# Gallus gallus A0A1D5PTS7 (FERM domain-containing protein)

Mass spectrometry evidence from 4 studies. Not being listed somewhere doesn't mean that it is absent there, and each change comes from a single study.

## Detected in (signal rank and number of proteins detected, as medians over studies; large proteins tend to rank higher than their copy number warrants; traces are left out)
bursa of Fabricius (Gallus gallus with Reticuloendotheliosis virus): #460 of 5600 (1 study)
breast muscle: #850 of 1300 (1 study)
chondrogenic micromass culture: #2200 of 5900 (1 study)

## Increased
chondrogenic micromass cultures from chicken embryonic limb bud chondroprogenitor cells | day 15 vs day 1 of chondrogenic culture | 1.8-fold (n=3)
chondrogenic micromass cultures from chicken embryonic limb bud chondroprogenitor cells | day 6 vs day 1 of chondrogenic culture | 1.9-fold (n=3)

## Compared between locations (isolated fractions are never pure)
Gallus gallus embryo cells | migrasomes (collagen) vs cell body | 3-fold higher (n=3)